**Tpbgl – Protein Gm4980 in Rattus norvegicus [F1LVQ8]**

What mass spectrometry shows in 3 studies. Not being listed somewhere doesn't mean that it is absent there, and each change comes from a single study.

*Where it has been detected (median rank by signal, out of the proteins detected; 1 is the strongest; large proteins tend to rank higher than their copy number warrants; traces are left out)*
• testis: rank 3100 of 5600 (1 study)
• INS-1E cells: rank 5900 of 10000 (1 study)

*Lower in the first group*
• thapsigargin 200 nM (16 h) vs untreated, in rat INS-1E insulinoma cells: 1.5× (n=2)
• thapsigargin 200 nM (24 h) vs untreated, in rat INS-1E insulinoma cells: 2× (n=2)